## Danio rerio rhag – Rh-associated glycoprotein

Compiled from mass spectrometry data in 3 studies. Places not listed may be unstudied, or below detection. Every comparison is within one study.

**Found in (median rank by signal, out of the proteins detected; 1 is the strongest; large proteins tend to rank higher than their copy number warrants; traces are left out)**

atrium [rank 2100 of 5300 (1 study)]
larval trunk [rank 3100 of 5700 (1 study)]
larva [rank 4100 of 6000 (1 study)]